**aspartyl aminopeptidase (CTHT_0070450), Chaetomium thermophilum**

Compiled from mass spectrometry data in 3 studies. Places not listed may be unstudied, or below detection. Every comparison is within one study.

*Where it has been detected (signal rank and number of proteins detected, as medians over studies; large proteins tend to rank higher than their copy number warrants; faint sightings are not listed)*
cultured cells — #400 of 5000 (1 study)
mycelium — #540 of 3700 (1 study)

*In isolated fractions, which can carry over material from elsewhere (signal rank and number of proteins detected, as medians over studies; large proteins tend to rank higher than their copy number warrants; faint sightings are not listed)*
cultured cells, high-molecular-weight SEC fractions — #360 of 3000 (1 study)